Title: FAM213A (family with sequence similarity 213, member A), Sus scrofa [ENSSSCP00000011028]

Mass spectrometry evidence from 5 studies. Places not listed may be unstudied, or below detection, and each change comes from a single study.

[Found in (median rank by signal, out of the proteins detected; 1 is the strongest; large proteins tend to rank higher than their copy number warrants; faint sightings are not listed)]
  bladder urothelium [no. 190 of 490 (1 study)]
  left atrium [no. 940 of 5200 (1 study)]
  right atrium [no. 1400 of 5200 (1 study)]
  left ventricle [no. 2000 of 5000 (1 study)]
  granulosa cells [no. 1900 of 4300 (1 study)]
  peripheral blood mononuclear cells [no. 1600 of 2800 (1 study)]
  right ventricle [no. 2500 of 5000 (1 study)]

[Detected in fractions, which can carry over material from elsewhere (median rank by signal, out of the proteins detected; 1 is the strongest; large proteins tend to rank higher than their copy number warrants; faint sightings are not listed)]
  liver, microsomes [no. 470 of 1600 (1 study)]

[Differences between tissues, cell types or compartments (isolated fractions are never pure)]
  heart tissue biopsies of pigs | right atrium vs right ventricle | 2.7-fold higher (n=3)